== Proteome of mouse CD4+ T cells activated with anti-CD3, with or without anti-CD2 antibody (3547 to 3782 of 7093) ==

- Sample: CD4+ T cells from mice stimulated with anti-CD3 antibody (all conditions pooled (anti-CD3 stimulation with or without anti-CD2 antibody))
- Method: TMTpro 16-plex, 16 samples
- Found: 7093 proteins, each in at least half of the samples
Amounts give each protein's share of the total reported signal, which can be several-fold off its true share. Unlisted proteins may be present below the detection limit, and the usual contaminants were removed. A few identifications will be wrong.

3547. Pole3 DNA polymerase epsilon subunit 3 [Q9JKP7]; 58 ppm
3548. Rdh11 Retinol dehydrogenase 11 [Q9QYF1]; 58 ppm
3549. Gng2 Guanine nucleotide-binding protein G(I)/G(S)/G(O) subunit gamma-2 [P63213]; 58 ppm
3550. Gmppa Mannose-1-phosphate guanylyltransferase regulatory subunit alpha [Q922H4]; 58 ppm
3551. Erc1 ELKS/Rab6-interacting/CAST family member 1 [Q99MI1]; 58 ppm
3552. Gys1 Glycogen [starch] synthase, muscle [Q9Z1E4]; 58 ppm
3553. Kif20a Kinesin-like protein KIF20A [P97329]; 58 ppm
3554. Uap1 UDP-N-acetylhexosamine pyrophosphorylase [Q91YN5]; 58 ppm
3555. Tbx21 T-box transcription factor TBX21 [Q9JKD8]; 58 ppm
3556. Tdrd3 Tudor domain-containing protein 3 [Q91W18]; 58 ppm
3557. Yju2 Splicing factor YJU2 [Q9D6J3]; 58 ppm
3558. Kiaa2013 Uncharacterized protein KIAA2013 [Q91X21]; 58 ppm
3559. Impa2 Inositol monophosphatase 2 [Q91UZ5]; 58 ppm
3560. Arfgap3 ADP-ribosylation factor GTPase-activating protein 3 [Q9D8S3]; 58 ppm
3561. Mrpl48 Large ribosomal subunit protein mL48 [Q8JZS9]; 58 ppm
3562. Dis3l DIS3-like exonuclease 1 [Q8C0S1]; 58 ppm
3563. Ell RNA polymerase II elongation factor ELL [O08856]; 58 ppm
3564. Q3U6N9 UPF0488 protein C8orf33 homolog; 58 ppm
3565. Eif4a2 Eukaryotic initiation factor 4A-II [P10630]; 58 ppm
3566. Ecd Protein ecdysoneless homolog [Q9CS74]; 58 ppm
3567. Glmn Glomulin [Q8BZM1]; 58 ppm
3568. Basp1 Brain acid soluble protein 1 [Q91XV3]; 58 ppm
3569. Il2rg Cytokine receptor common subunit gamma [P34902]; 58 ppm
3570. Zfp512b Zinc finger protein 512B [B7ZCR6]; 58 ppm
3571. Fbxo38 F-box only protein 38 [Q8BMI0]; 58 ppm
3572. Bcl7b B-cell CLL/lymphoma 7 protein family member B [Q921K9]; 58 ppm
3573. Slc28a2 Sodium/nucleoside cotransporter 2 [O88627]; 58 ppm
3574. Morf4l2 Mortality factor 4-like protein 2 [Q9R0Q4]; 58 ppm
3575. Il4i1 L-amino-acid oxidase [O09046]; 58 ppm
3576. Sos1 Son of sevenless homolog 1 [Q62245]; 58 ppm
3577. Ppp1r11 E3 ubiquitin-protein ligase PPP1R11 [Q8K1L5]; 57 ppm
3578. Tbc1d2b TBC1 domain family member 2B [Q3U0J8]; 57 ppm
3579. Pusl1 tRNA pseudouridine synthase-like 1 [A2ADA5]; 57 ppm
3580. Cdk5 Cyclin-dependent kinase 5 [P49615]; 57 ppm
3581. Abhd11 sn-1-specific diacylglycerol lipase ABHD11 [Q8K4F5]; 57 ppm
3582. Rpap1 RNA polymerase II-associated protein 1 [Q80TE0]; 57 ppm
3583. Tdp1 Tyrosyl-DNA phosphodiesterase 1 [Q8BJ37]; 57 ppm
3584. Racgap1 Rac GTPase-activating protein 1 [Q9WVM1]; 57 ppm
3585. Fgd3 FYVE, RhoGEF and PH domain-containing protein 3 [O88842]; 57 ppm
3586. Tln2 Talin-2 [Q71LX4]; 57 ppm
3587. Cdkn2aipnl CDKN2AIP N-terminal-like protein [Q9D211]; 57 ppm
3588. Gcdh Glutaryl-CoA dehydrogenase, mitochondrial [Q60759]; 57 ppm
3589. Polr3b DNA-directed RNA polymerase III subunit RPC2 [P59470]; 57 ppm
3590. Bicra BRD4-interacting chromatin-remodeling complex-associated protein [F8VPZ9]; 57 ppm
3591. Orc1 Origin recognition complex subunit 1 [Q9Z1N2]; 57 ppm
3592. Iba57 Iron-sulfur cluster assembly factor IBA57, mitochondrial [Q8CAK1]; 57 ppm
3593. Pdp1 [Pyruvate dehydrogenase [acetyl-transferring]]-phosphatase 1, mitochondrial [Q3UV70]; 57 ppm
3594. Cwc25 Pre-mRNA-splicing factor CWC25 homolog [Q9DBF7]; 57 ppm
3595. Map7d1 MAP7 domain-containing protein 1 [A2AJI0]; 57 ppm
3596. Washc2 WASH complex subunit 2 [Q6PGL7]; 57 ppm
3597. Rasal1 RasGAP-activating-like protein 1 [Q9Z268]; 57 ppm
3598. Sema4b Semaphorin-4B [Q62179]; 57 ppm
3599. Pag1 Phosphoprotein associated with glycosphingolipid-enriched microdomains 1 [Q3U1F9]; 57 ppm
3600. Ptpra Receptor-type tyrosine-protein phosphatase alpha [P18052]; 57 ppm
3601. Ubr1 E3 ubiquitin-protein ligase UBR1 [O70481]; 57 ppm
3602. Myl12a Myosin, light chain 12A, regulatory, non-sarcomeric [Q6ZWQ9]; 57 ppm
3603. Gyg1 Glycogenin-1 [Q9R062]; 56 ppm
3604. Trappc1 Trafficking protein particle complex subunit 1 [Q5NCF2]; 56 ppm
3605. Cog3 Conserved oligomeric Golgi complex subunit 3 [Q8CI04]; 56 ppm
3606. Chmp7 Charged multivesicular body protein 7 [Q8R1T1]; 56 ppm
3607. Mtmr3 Phosphatidylinositol-3,5-bisphosphate 3-phosphatase MTMR3 [Q8K296]; 56 ppm
3608. Gpatch4 G patch domain-containing protein 4 [Q3TFK5]; 56 ppm
3609. Mrpl4 Large ribosomal subunit protein uL4m [Q9DCU6]; 56 ppm
3610. Taf9 Transcription initiation factor TFIID subunit 9 [Q8VI33]; 56 ppm
3611. Atp2c1 Calcium-transporting ATPase type 2C member 1 [Q80XR2]; 56 ppm
3612. Ammecr1l AMMECR1-like protein [Q8JZZ6]; 56 ppm
3613. Itpkb Kinase [B2RXC2]; 56 ppm
3614. Cetn3 Centrin-3 [O35648]; 56 ppm
3615. Marf1 Meiosis regulator and mRNA stability factor 1 [Q8BJ34]; 56 ppm
3616. Ogfod1 Prolyl 3-hydroxylase OGFOD1 [Q3U0K8]; 56 ppm
3617. Haus4 HAUS augmin-like complex subunit 4 [Q8BFT2]; 56 ppm
3618. Adprs ADP-ribosylhydrolase ARH3 [Q8CG72]; 56 ppm
3619. Actr1b Beta-centractin [Q8R5C5]; 56 ppm
3620. Ercc6l DNA excision repair protein ERCC-6-like [Q8BHK9]; 56 ppm
3621. Ctc1 CST complex subunit CTC1 [Q5SUQ9]; 56 ppm
3622. Rac1/Rac3 Ras-related C3 botulinum toxin substrate 1 [P63001]; 56 ppm
3623. Ero1b ERO1-like protein beta [Q8R2E9]; 56 ppm
3624. Erlin1 Erlin-1 [Q91X78]; 56 ppm
3625. Timm10b Mitochondrial import inner membrane translocase subunit Tim10 B [Q9WV96]; 56 ppm
3626. Lars2 Probable leucine--tRNA ligase, mitochondrial [Q8VDC0]; 56 ppm
3627. Brox BRO1 domain-containing protein BROX [Q8K2Q7]; 56 ppm
3628. Bles03 UPF0696 protein C11orf68 homolog [Q8VD62]; 56 ppm
3629. Gstz1 Maleylacetoacetate isomerase [Q9WVL0]; 56 ppm
3630. Stx12 Syntaxin-12 [Q9ER00]; 56 ppm
3631. Trim42 Tripartite motif-containing protein 42 [Q9D2H5]; 56 ppm
3632. Acot13 Acyl-coenzyme A thioesterase 13 [Q9CQR4]; 56 ppm
3633. Ptpn12 Tyrosine-protein phosphatase non-receptor type 12 [P35831]; 56 ppm
3634. Dnttip1 Deoxynucleotidyltransferase terminal-interacting protein 1 [Q99LB0]; 56 ppm
3635. Leng8 Leukocyte receptor cluster member 8 homolog [Q8CBY3]; 56 ppm
3636. Ndufa11 NADH dehydrogenase [ubiquinone] 1 alpha subcomplex subunit 11 [Q9D8B4]; 55 ppm
3637. Helz Probable helicase with zinc finger domain [Q6DFV5]; 55 ppm
3638. Supt4h1b/Supt4h1a Transcription elongation factor SPT4-B [Q9Z199]; 55 ppm
3639. P2rx4 P2X purinoceptor 4 [Q9JJX6]; 55 ppm
3640. Tkfc Triokinase/FMN cyclase [Q8VC30]; 55 ppm
3641. Hmg20a High mobility group protein 20A [Q9DC33]; 55 ppm
3642. Polr1d DNA-directed RNA polymerases I and III subunit RPAC2 [P97304]; 55 ppm
3643. Mboat7 Membrane-bound acylglycerophosphatidylinositol O-acyltransferase MBOAT7 [Q8CHK3]; 55 ppm
3644. Kif23 Kinesin-like protein KIF23 [E9Q5G3]; 55 ppm
3645. Mrps28 Small ribosomal subunit protein bS1m [Q9CY16]; 55 ppm
3646. Ppp1cc Serine/threonine-protein phosphatase PP1-gamma catalytic subunit [P63087]; 55 ppm
3647. Pofut2 GDP-fucose protein O-fucosyltransferase 2 [Q8VHI3]; 55 ppm
3648. Mrps31 Small ribosomal subunit protein mS31 [Q61733]; 55 ppm
3649. Zfp62 Zinc finger protein 62 [Q8C827]; 55 ppm
3650. Faf1 FAS-associated factor 1 [P54731]; 55 ppm
3651. Mien1 Migration and invasion enhancer 1 [Q9CQ86]; 55 ppm
3652. Rras2 Ras-related protein R-Ras2 [P62071]; 55 ppm
3653. Kdm1b Lysine-specific histone demethylase 1B [Q8CIG3]; 55 ppm
3654. Git1 ARF GTPase-activating protein GIT1 [Q68FF6]; 55 ppm
3655. Ostf1 Osteoclast-stimulating factor 1 [Q62422]; 55 ppm
3656. Abraxas2 BRISC complex subunit Abraxas 2 [Q3TCJ1]; 55 ppm
3657. Gtf3c2 General transcription factor 3C polypeptide 2 [Q8BL74]; 55 ppm
3658. Dnajc17 DnaJ homolog subfamily C member 17 [Q91WT4]; 55 ppm
3659. Ercc2 General transcription and DNA repair factor IIH helicase subunit XPD [O08811]; 55 ppm
3660. Cpm Carboxypeptidase M [Q80V42]; 55 ppm
3661. Ccl22 C-C motif chemokine 22 [O88430]; 55 ppm
3662. Phf1 PHD finger protein 1 [Q9Z1B8]; 55 ppm
3663. Znhit6 Box C/D snoRNA protein 1 [Q3UFB2]; 54 ppm
3664. Pfkm ATP-dependent 6-phosphofructokinase, muscle type [P47857]; 54 ppm
3665. Ttc1 Tetratricopeptide repeat protein 1 [Q91Z38]; 54 ppm
3666. Rad23b UV excision repair protein RAD23 homolog B [P54728]; 54 ppm
3667. Dynlrb1 Dynein light chain roadblock-type 1 [P62627]; 54 ppm
3668. Ankmy2 Ankyrin repeat and MYND domain-containing protein 2 [Q3TPE9]; 54 ppm
3669. Eif1 Eukaryotic translation initiation factor 1 [P48024]; 54 ppm
3670. Ivns1abp Influenza virus NS1A-binding protein homolog [Q920Q8]; 54 ppm
3671. Tubb2a/Tubb2b Tubulin beta-2A chain [Q7TMM9]; 54 ppm
3672. Pon3 Serum paraoxonase/lactonase 3 [Q62087]; 54 ppm
3673. Polr1g DNA-directed RNA polymerase I subunit RPA34 [Q76KJ5]; 54 ppm
3674. A430005L14Rik UPF0688 protein C1orf174 homolog [Q80WR5]; 54 ppm
3675. Fam50a/Fam50b Protein FAM50A [Q9WV03]; 54 ppm
3676. Nkiras2 NF-kappa-B inhibitor-interacting Ras-like protein 2 [Q9CR56]; 54 ppm
3677. Micos10 MICOS complex subunit Mic10 [Q7TNS2]; 54 ppm
3678. Commd6 COMM domain-containing protein 6 [Q3V4B5]; 54 ppm
3679. Rsbn1 Lysine-specific demethylase 9 [Q80T69]; 54 ppm
3680. Rbm38/Rbm24 RNA-binding protein 38 [Q62176]; 54 ppm
3681. Tmem30a Cell cycle control protein 50A [Q8VEK0]; 54 ppm
3682. Ep300 Histone acetyltransferase p300 [B2RWS6]; 54 ppm
3683. Gaa Lysosomal alpha-glucosidase [P70699]; 54 ppm
3684. Cd1d1/Cd1d2 Antigen-presenting glycoprotein CD1d1 [P11609]; 54 ppm
3685. Ccdc51 Mitochondrial potassium channel [Q3URS9]; 54 ppm
3686. Traf2 TNF receptor-associated factor 2 [P39429]; 54 ppm
3687. Vps16 Vacuolar protein sorting-associated protein 16 homolog [Q920Q4]; 54 ppm
3688. Q8C5K5 Uncharacterized protein CXorf38 homolog; 54 ppm
3689. Derpc Decreased expression in renal and prostate cancer protein [P0CG14]; 54 ppm
3690. Prr12 Proline-rich protein 12 [E9PYL2]; 53 ppm
3691. Rpl22l1 Ribosomal protein eL22-like 1 [Q9D7S7]; 53 ppm
3692. Ing5 Inhibitor of growth protein 5 [Q9D8Y8]; 53 ppm
3693. Rilpl2 RILP-like protein 2 [Q99LE1]; 53 ppm
3694. Nubp1 Cytosolic Fe-S cluster assembly factor NUBP1 [Q9R060]; 53 ppm
3695. Rabgef1 Rab5 GDP/GTP exchange factor [Q9JM13]; 53 ppm
3696. Ggh Gamma-glutamyl hydrolase [Q9Z0L8]; 53 ppm
3697. Zc3h12d Probable ribonuclease ZC3H12D [Q8BIY3]; 53 ppm
3698. Atg7 Ubiquitin-like modifier-activating enzyme ATG7 [Q9D906]; 53 ppm
3699. Prorsd1 Prolyl-tRNA synthetase associated domain-containing protein 1 [Q9D820]; 53 ppm
3700. Itgav Integrin alpha-V [P43406]; 53 ppm
3701. Lamtor2 Ragulator complex protein LAMTOR2 [Q9JHS3]; 53 ppm
3702. Tmem33 Transmembrane protein 33 [Q9CR67]; 53 ppm
3703. Ppp4c Serine/threonine-protein phosphatase 4 catalytic subunit [P97470]; 53 ppm
3704. Fam177a1 Protein FAM177A1 [Q8BR63]; 53 ppm
3705. Ncaph2 Condensin-2 complex subunit H2 [Q8BSP2]; 53 ppm
3706. Akr1b10 aldose reductase [G5E895]; 53 ppm
3707. Gpatch1 G patch domain-containing protein 1 [Q9DBM1]; 53 ppm
3708. Heatr6 HEAT repeat-containing protein 6 [Q6P1G0]; 53 ppm
3709. Pc Pyruvate carboxylase, mitochondrial [Q05920]; 53 ppm
3710. Isca2 Iron-sulfur cluster assembly 2 homolog, mitochondrial [Q9DCB8]; 53 ppm
3711. Emc3 ER membrane protein complex subunit 3 [Q99KI3]; 53 ppm
3712. Vps35l VPS35 endosomal protein-sorting factor-like [Q8BWQ6]; 53 ppm
3713. Trip4 Activating signal cointegrator 1 [Q9QXN3]; 53 ppm
3714. Hdac7 Histone deacetylase 7 [Q8C2B3]; 53 ppm
3715. Ipo11 Importin-11 [Q8K2V6]; 53 ppm
3716. Alg9 Alpha-1,2-mannosyltransferase ALG9 [Q8VDI9]; 53 ppm
3717. Retreg3 Reticulophagy regulator 3 [Q9CQV4]; 53 ppm
3718. Rsl24d1 Probable ribosome biogenesis protein RLP24 [Q99L28]; 53 ppm
3719. Tmub1 Transmembrane and ubiquitin-like domain-containing protein 1 [Q9JMG3]; 53 ppm
3720. Cdc123 Translation initiation factor eIF2 assembly protein [Q8CII2]; 53 ppm
3721. Guk1 Guanylate kinase [Q64520]; 53 ppm
3722. Cald1 Caldesmon 1 [E9QA15]; 53 ppm
3723. Gsk3a Glycogen synthase kinase-3 alpha [Q2NL51]; 53 ppm
3724. Yipf4 Protein YIPF4 [Q8C407]; 53 ppm
3725. Gtf2h2 General transcription factor IIH subunit 2 [Q9JIB4]; 53 ppm
3726. Khdc4 KH homology domain-containing protein 4 [Q3TCX3]; 53 ppm
3727. Ntan1 Protein N-terminal asparagine amidohydrolase [Q64311]; 53 ppm
3728. Faim Fas apoptotic inhibitory molecule 1 [Q9WUD8]; 53 ppm
3729. Atxn3 Ataxin-3 [Q9CVD2]; 52 ppm
3730. N4bp2 NEDD4-binding protein 2-like 2 [F8VQG7]; 52 ppm
3731. Ube2e1 Ubiquitin-conjugating enzyme E2 E1 [P52482]; 52 ppm
3732. Kif2c Kinesin-like protein KIF2C [Q922S8]; 52 ppm
3733. Tmlhe Trimethyllysine dioxygenase, mitochondrial [Q91ZE0]; 52 ppm
3734. Lyrm4 LYR motif-containing protein 4 [Q8K215]; 52 ppm
3735. Nfyb Nuclear transcription factor Y subunit beta [P63139]; 52 ppm
3736. Bcor BCL-6 corepressor [Q8CGN4]; 52 ppm
3737. Rpf1 Ribosome production factor 1 [Q7TND5]; 52 ppm
3738. Eci2 Enoyl-CoA delta isomerase 2 [Q9WUR2]; 52 ppm
3739. Usp16 Ubiquitin carboxyl-terminal hydrolase 16 [Q99LG0]; 52 ppm
3740. Hectd3 E3 ubiquitin-protein ligase HECTD3 [Q3U487]; 52 ppm
3741. Tia1 Cytotoxic granule associated RNA binding protein TIA1 [P52912]; 52 ppm
3742. Fah Fumarylacetoacetase [P35505]; 52 ppm
3743. Chp1 Calcineurin B homologous protein 1 [P61022]; 52 ppm
3744. Rmdn1 Regulator of microtubule dynamics protein 1 [Q9DCV4]; 52 ppm
3745. Ubn1 Ubinuclein-1 [Q4G0F8]; 52 ppm
3746. Vps51 Vacuolar protein sorting-associated protein 51 homolog [Q3UVL4]; 52 ppm
3747. Wdr55 WD repeat-containing protein 55 [Q9CX97]; 52 ppm
3748. Napsa Napsin-A [O09043]; 52 ppm
3749. Cdk5rap2 CDK5 regulatory subunit-associated protein 2 [Q8K389]; 52 ppm
3750. Rps10 Small ribosomal subunit protein eS10 [P63325]; 52 ppm
3751. Tiam1 Rho guanine nucleotide exchange factor TIAM1 [Q60610]; 52 ppm
3752. Tradd Tumor necrosis factor receptor type 1-associated DEATH domain protein [Q3U0V2]; 52 ppm
3753. Pkn2 Serine/threonine-protein kinase N2 [Q8BWW9]; 52 ppm
3754. Q8K039 Uncharacterized protein KIAA1143 homolog; 52 ppm
3755. Mapkapk2 MAP kinase-activated protein kinase 2 [P49138]; 52 ppm
3756. Atp6v1g1 V-type proton ATPase subunit G 1 [Q9CR51]; 52 ppm
3757. Mrpl17 Large ribosomal subunit protein bL17m [Q9D8P4]; 52 ppm
3758. Ascc2 Activating signal cointegrator 1 complex subunit 2 [Q91WR3]; 52 ppm
3759. Ing4 Inhibitor of growth protein 4 [Q8C0D7]; 52 ppm
3760. Hccs Holocytochrome c-type synthase [P53702]; 52 ppm
3761. Cox7a2l Cytochrome c oxidase subunit 7A2-like, mitochondrial [Q61387]; 52 ppm
3762. Them6 Protein THEM6 [Q80ZW2]; 52 ppm
3763. Efcab3 EF-hand calcium binding domain 3 [A0A1D5RLM8]; 52 ppm
3764. Uckl1 Uridine-cytidine kinase-like 1 [Q91YL3]; 52 ppm
3765. Coa7 Cytochrome c oxidase assembly factor 7 [Q921H9]; 51 ppm
3766. Kdm2b Lysine-specific demethylase 2B [Q6P1G2]; 51 ppm
3767. Cd68 Macrosialin [P31996]; 51 ppm
3768. Hint1 Adenosine 5'-monophosphoramidase HINT1 [P70349]; 51 ppm
3769. Rsrc2 Arginine/serine-rich coiled-coil protein 2 [A2RTL5]; 51 ppm
3770. H2-T23 H-2 class I histocompatibility antigen, D-37 alpha chain [P06339]; 51 ppm
3771. Gatm Glycine amidinotransferase, mitochondrial [Q9D964]; 51 ppm
3772. Nsmce2 E3 SUMO-protein ligase NSE2 [Q91VT1]; 51 ppm
3773. Aptx Aprataxin [Q7TQC5]; 51 ppm
3774. Zcchc17 Zinc finger CCHC domain-containing protein 17 [Q9ESX4]; 51 ppm
3775. Dnaaf10 Dynein axonemal assembly factor 10 [Q8BGF3]; 51 ppm
3776. Tor1b Torsin-1B [Q9ER41]; 51 ppm
3777. Thbs3 Thrombospondin-3 [Q05895]; 51 ppm
3778. Txnl4a Thioredoxin-like protein 4A [P83877]; 51 ppm
3779. Nol9 Polynucleotide 5'-hydroxyl-kinase NOL9 [Q3TZX8]; 51 ppm
3780. Fau Ubiquitin-like FUBI-ribosomal protein eS30 fusion protein [P62862]; 51 ppm
3781. Ifi30 Gamma-interferon-inducible lysosomal thiol reductase [Q9ESY9]; 51 ppm
3782. Qtrt2 Queuine tRNA-ribosyltransferase accessory subunit 2 [B8ZXI1]; 51 ppm